# Escherichia coli intF (Prophage integrase IntF)

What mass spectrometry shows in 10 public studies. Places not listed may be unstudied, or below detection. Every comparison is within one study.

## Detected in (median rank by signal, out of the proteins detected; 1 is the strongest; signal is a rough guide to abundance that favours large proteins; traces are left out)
• cultured cells: #1000 of 2100 (6 studies, 650 to 1500)
• cultured cells (Escherichia coli with Escherichia virus T7): #1400 of 2700 (1 study)

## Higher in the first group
• CP4-57 prophage deletion vs wild type, mid-log in LB — Escherichia coli BW25113 cultures — 2× (n=3)
• ssrA deletion vs wild type, mid-log in LB — Escherichia coli BW25113 cultures — 2.4× (n=3)
• CP4-57 prophage deletion vs wild type, both with pMW118 vector — Escherichia coli BW25113 cultures carrying the pMW118 vector — 2× (n=3)

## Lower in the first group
• aerobic vs anaerobic growth, wild type — uropathogenic Escherichia coli CFT073 cells grown in MOPS glucose minimal medium — 2.6× (n=3)
• nitroxoline-resistant mutant M10 vs wild type — Escherichia coli ATCC 25922 grown to early stationary phase in Mueller-Hinton broth — 3.9× (n=4)
• 5x rnpA49 amplification vs rnpA49 parent, both at 30 C — Escherichia coli K-12 MG1655 cultures — 1.3× (n=2)
• Resc4 expression vs natural metC expression — soluble fraction of E. coli delta metC cells grown in minimal medium to stationary phase — 1.6× (n=3)